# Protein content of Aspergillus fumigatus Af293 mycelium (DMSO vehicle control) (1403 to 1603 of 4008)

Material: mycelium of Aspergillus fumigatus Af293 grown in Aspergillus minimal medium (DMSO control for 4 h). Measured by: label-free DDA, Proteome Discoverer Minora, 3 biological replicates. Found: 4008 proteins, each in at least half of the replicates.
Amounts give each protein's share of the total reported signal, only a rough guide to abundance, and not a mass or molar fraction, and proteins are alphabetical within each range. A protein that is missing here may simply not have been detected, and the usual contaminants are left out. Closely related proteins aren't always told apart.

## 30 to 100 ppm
id	description
Afu1g01870	Ortholog(s) have role in protein import into mitochondrial matrix and plasma membrane, presequence translocase-associated import motor localization
Afu1g02820	Putative NADH-quinone oxidoreductase
Afu1g03010	Ortholog(s) have U2-type spliceosomal complex localization
Afu1g03420	
Afu1g03840	
Afu1g04040	Ubiquitin
Afu1g04680	Ortholog(s) have mitochondrion localization
Afu1g05830	Ortholog(s) have extracellular region localization
Afu1g07430	
Afu1g07690	Protein O-mannosyltransferase
Afu1g09290	Has domain(s) with predicted catalytic activity and role in biosynthetic process
Afu1g09810	Has domain(s) with predicted RNA binding activity
Afu1g10200	Ortholog(s) have Prp19 complex, spliceosomal complex localization
Afu1g10560	Ortholog(s) have role in positive regulation of growth rate, rRNA processing, response to drug, ribosomal subunit export from nucleus and nucleolus localization
Afu1g10570	Putative glycerol-3-phosphate phosphatase
Afu1g10700	Ortholog(s) have role in proteasome regulatory particle assembly, proteolysis and cytosol, nucleus, proteasome regulatory particle localization
Afu1g10740	
Afu1g10900	
Afu1g11150	3-ketosphingosine reductase
Afu1g11970	
Afu1g12065	Ortholog(s) have structural constituent of ribosome activity and mitochondrial small ribosomal subunit localization
Afu1g12070	
Afu1g12370	Has domain(s) with predicted catalytic activity
Afu1g12540	Ortholog(s) have TRAPPII protein complex localization
Afu1g12580	Ortholog of A. nidulans FGSC A4 : AN11021, A. oryzae RIB40 : AO090001000219, Neosartorya fischeri NRRL 181 : NFIA_012970 and Aspergillus wentii : Aspwe1_0040414
Afu1g12790	Ortholog(s) have role in Golgi to plasma membrane transport, endoplasmic reticulum inheritance, establishment or maintenance of cell polarity, exocyst assembly
Afu1g13570	
Afu1g14500	
Afu1g15810	Ortholog(s) have U1 snRNP binding activity, role in ascospore formation, sporocarp development involved in sexual reproduction and nucleus localization
Afu1g16190	Cell wall glucanase
Afu1g16820	
Afu2g02360	Ortholog(s) have UDP-glucose:glycoprotein glucosyltransferase activity, calcium ion binding, mannose binding, misfolded protein binding activity
Afu2g02550	Ortholog(s) have G-protein beta/gamma-subunit complex binding, actin binding activity, role in positive regulation of transcription from RNA polymerase II pr
Afu2g03310	Ortholog(s) have nuclear periphery localization
Afu2g03490	Putative calcium/calmodulin-dependent protein kinase
Afu2g03650	
Afu2g03790	Ortholog(s) have lipid binding activity
Afu2g04930	Protein of unknown function identified by mass spectrometry
Afu2g05670	Ortholog(s) have poly(U) RNA binding activity, role in negative regulation of induction of conjugation with cellular fusion by negative regulation of transcri
Afu2g07340	Ortholog(s) have role in cleistothecium development and COP9 signalosome localization
Afu2g07540	Putative TOR signaling pathway protein
Afu2g07750	Has domain(s) with predicted hydrolase activity, hydrolase activity, acting on acid halide bonds, in C-halide compounds activity and role in metabolic process
Afu2g08190	Ortholog(s) have intracellular localization
Afu2g08300	Ortholog(s) have chaperone binding activity, role in ER-associated ubiquitin-dependent protein catabolic process, protein folding in endoplasmic reti
Afu2g08550	Parvulin-like peptidyl-prolyl cis-trans isomerase
Afu2g08890	
Afu2g09010	
Afu2g09700	Ortholog(s) have superoxide dismutase copper chaperone activity, role in cellular copper ion homeostasis, cellular response to metal ion, intr
Afu2g10160	Has domain(s) with predicted catalytic activity and role in metabolic process
Afu2g10240	Has domain(s) with predicted oxidoreductase activity and role in oxidation-reduction process
Afu2g11140	Ortholog(s) have structural constituent of ribosome activity and mitochondrial large ribosomal subunit localization
Afu2g11810	Ortholog(s) have mRNA binding activity and 90S preribosome, cytoplasm, mitotic spindle pole body, nucleolus localization
Afu2g11840	Transcriptional corepressor
Afu2g13230	Has domain(s) with predicted role in response to stress
Afu2g13320	
Afu2g13490	Has domain(s) with predicted RNA binding activity
Afu2g13720	
Afu2g13940	
Afu2g14070	Ortholog(s) have role in N-acetylglucosamine metabolic process and cytoplasm localization
Afu2g14130	Ortholog(s) have ubiquitin-specific protease activity, role in protein deubiquitination and cytosol, nucleus localization
Afu2g15210	Ortholog(s) have RNA binding activity and role in mRNA splicing, via spliceosome
Afu2g15490	Ortholog(s) have intracellular localization
Afu2g15960	Putative nucleotide binding protein
Afu2g16200	Ortholog(s) have cytosol, nucleus localization
Afu2g17600	Conidial pigment polyketide synthase alb1
Afu3g02253	
Afu3g02330	Ortholog(s) have DNA translocase activity
Afu3g05480	Ortholog(s) have cystathionine gamma-synthase activity and cytosol, nucleus localization
Afu3g05610	
Afu3g05830	
Afu3g05960	Ortholog(s) have nuclear periphery, spindle pole body localization
Afu3g06060	Ortholog(s) have 5'-3' exodeoxyribonuclease activity involved in UV-damage excision repair, 5'-flap endonuclease activity, double-stranded DNA
Afu3g06340	
Afu3g06492	
Afu3g08260	Ortholog(s) have role in mitotic sister chromatid cohesion and nuclear mitotic cohesin complex localization
Afu3g08500	
Afu3g08750	Ortholog(s) have cytosol, nuclear envelope localization
Afu3g09360	Ortholog(s) have ATP binding, ATPase activity, protein homodimerization activity
Afu3g10100	Ortholog(s) have role in mRNA export from nucleus and nucleus localization
Afu3g10490	
Afu3g11020	Ortholog(s) have nucleus localization
Afu3g11030	Ortholog(s) have histone binding activity
Afu3g13010	Has domain(s) with predicted hydrolase activity
Afu3g13450	Has domain(s) with predicted oxidoreductase activity and role in metabolic process
Afu3g14010	
Afu3g15090	Adenosine deaminase family protein
Afu4g00970	
Afu4g01290	Glycosyl hydrolase family 75 chitosanase
Afu4g03450	
Afu4g03490	Putative secreted protease
Afu4g03645	
Afu4g03890	Ortholog(s) have cytosol, nucleus localization
Afu4g04070	Protein of unknown function, phoB-regulated
Afu4g05950	
Afu4g06010	Ortholog(s) have role in N-terminal peptidyl-methionine acetylation, cellular response to drug and mitochondrion localization
Afu4g06240	Has domain(s) with predicted heme binding activity
Afu4g06830	
Afu4g06870	
Afu4g06930	Ortholog(s) have cytosol localization
Afu4g07100	Ortholog(s) have protein anchor activity and role in establishment of spindle pole body localization to nuclear envelope, mitotic spindle assembly
Afu4g07160	Ortholog(s) have role in regulation of circadian rhythm and TRAMP complex localization
Afu4g07420	
Afu4g07750	
Afu4g08060	
Afu4g08320	
Afu4g09240	Protein of unknown function identified by mass spectrometry
Afu4g09320	Putative extracellular dipeptidyl-peptidase
Afu4g09870	Ortholog of Aspergillus fumigatus A1163 : AFUB_066980
Afu4g10770	Psi-producing oxygenase A
Afu4g12060	
Afu4g12710	
Afu4g12750	Ortholog(s) have role in deadenylation-dependent decapping of nuclear-transcribed mRNA and cytosol, nucleus localization
Afu4g12880	Transcript up-regulated in conidia exposed to neutrophils
Afu4g12950	Putative vacuolar targeting protein
Afu5g02560	Ortholog(s) have protein phosphatase type 2A regulator activity
Afu5g02570	Ortholog(s) have histone acetyltransferase activity
Afu5g02740	Putative alpha-1,2-mannosyltransferase with a predicted role in N-linked protein glycosylation
Afu5g03630	Ortholog(s) have mitochondrial outer membrane localization
Afu5g03750	Putative WW domain protein
Afu5g03910	Ortholog(s) have role in mitochondrial fusion and integral component of mitochondrial outer membrane localization
Afu5g04420	Splicing factor with U2 snRNP localization, putative
Afu5g05480	Ras-related signaling protein
Afu5g05560	
Afu5g05960	Putative serine/threonine protein kinase
Afu5g06270	5-aminolevulinic acid synthase
Afu5g07750	Putative ferrochelatase precursor
Afu5g07930	Ortholog(s) have cell division site, cytosol, mitotic spindle pole body, nucleus localization
Afu5g08170	
Afu5g08310	Has domain(s) with predicted nucleic acid binding, nucleotide binding activity
Afu5g08350	Ortholog(s) have structural constituent of ribosome activity and mitochondrial small ribosomal subunit localization
Afu5g08570	Class II protein kinase A (PKA)
Afu5g08810	Has domain(s) with predicted catalytic activity
Afu5g08990	
Afu5g09190	Ortholog(s) have bile acid-exporting ATPase activity, role in bile acid and bile salt transport and fungal-type vacuole localization
Afu5g09360	calcineurin a catalytic subunit
Afu5g09450	Ortholog(s) have intracellular localization
Afu5g09490	Ortholog(s) have structural constituent of ribosome activity and mitochondrial large ribosomal subunit localization
Afu5g09530	Protein of unknown function, phoB-regulated
Afu5g09600	Ortholog(s) have glyoxysome localization
Afu5g09840	D-xylulokinase similar to xkiA
Afu5g10730	
Afu5g11000	Ortholog(s) have U2 snRNP, cytosol, spliceosomal complex localization
Afu5g11030	Has domain(s) with predicted transferase activity, transferring acyl groups activity and role in metabolic process
Afu5g11210	Ortholog(s) have cytoplasm, nucleus localization
Afu5g11390	APSES transcription factor, putative
Afu5g11600	
Afu5g11830	Ortholog(s) have structural constituent of ribosome activity and mitochondrial large ribosomal subunit localization
Afu5g11920	Has domain(s) with predicted ATPase activity, coupled to transmembrane movement of substances activity
Afu5g13480	Ortholog(s) have U1 snRNP, cytosol localization
Afu5g13540	
Afu5g14850	protein of unknown function
Afu5g14880	Ortholog(s) have mitochondrion localization
Afu6g02010	Secreted protein of unknown function
Afu6g02370	
Afu6g03660	Putative bifunctional dethiobiotin synthetase/adenosylmethionine-8-amino-7-oxononanoate aminotransferase, enzyme of the biotin biosynthesis pathway
Afu6g03750	Ortholog(s) have amidophosphoribosyltransferase activity, role in 'de novo' IMP biosynthetic process, adenine metabolic process and cytoplasm localization
Afu6g04150	
Afu6g05140	Putative sterol delta 5,6-desaturase-like protein with similarity to Erg3
Afu6g05174	
Afu6g05300	CCAAT-binding factor complex subunit
Afu6g06610	Ortholog(s) have role in protein folding and endoplasmic reticulum localization
Afu6g07280	Putative ABC transporter family protein
Afu6g07810	Ortholog(s) have RSC complex, cytosol localization
Afu6g08240	Ortholog(s) have nucleolus localization
Afu6g08930	Ortholog(s) have endoplasmic reticulum, mitochondrial outer membrane localization
Afu6g09160	Has domain(s) with predicted acid-amino acid ligase activity
Afu6g10450	Ortholog of Aspergillus fumigatus A1163 : AFUB_076500
Afu6g10840	Protein of unknown function identified by mass spectrometry
Afu6g10880	Putative acyl-CoA dehydrogenase
Afu6g10980	Ortholog(s) have protein complex binding activity
Afu6g11200	
Afu6g12530	Ortholog(s) have cytosol localization
Afu6g13130	
Afu6g13450	Has domain(s) with predicted hydrolase activity, acting on carbon-nitrogen (but not peptide) bonds activity and role in nitrogen compound metabolic process
Afu6g14460	2-haloalkanoic acid dehalogenase
Afu7g01510	Ortholog(s) have role in ascospore-type prospore membrane assembly, vesicle-mediated transport and Golgi apparatus, cell division site, cell tip,
Afu7g01940	Ortholog(s) have nuclear pore localization
Afu7g02480	Ortholog(s) have cytosol localization
Afu7g04320	Ortholog(s) have ubiquitin binding activity, role in proteasome-mediated ubiquitin-dependent protein catabolic process and cytoplasm, nucleus localization
Afu7g04430	Ortholog(s) have single-stranded RNA binding activity
Afu7g05310	Ortholog(s) have RNA binding activity, role in U2-type prespliceosome assembly, mRNA cis splicing, via spliceosome, spliceosomal tri-snRNP complex assembly a
Afu7g05680	Ortholog(s) have cytosol, nucleus localization
Afu7g05810	Ribonucleoprotein, putative
Afu7g06050	
Afu7g06090	Putative fatty-acyl coA oxidase with a predicted role in beta oxidation of fatty acids
Afu8g00230	Verruculogen synthase
Afu8g00480	Nonheme iron-dependent dioxygenase
Afu8g00560	Cytochrome P450 monooxygenase psoD
Afu8g04220	Ortholog(s) have snoRNA binding activity
Afu8g04260	
Afu8g04400	Ortholog(s) have nucleolus localization
Afu8g04430	Oligosaccharyl transferase subunit with a predicted role in N-linked protein glycosylation
Afu8g04520	
Afu8g04650	Ortholog(s) have 3-hydroxyanthranilate 3,4-dioxygenase activity, role in 'de novo' NAD biosynthetic process from tryptophan and cytoplasm localization
Afu8g04960	
Afu8g05020	Putative secreted N-acetylhexosaminidase
Afu8g05610	Putative cell wall glucanase
Afu8g05650	Ortholog(s) have intracellular localization
Afu8g06080	Putative flavohemoprotein
Afu8g06340	
AfuMt00040	Ortholog(s) have proton-transporting ATP synthase activity, rotational mechanism activity, role in ATP synthesis coupled proton transport and mitoc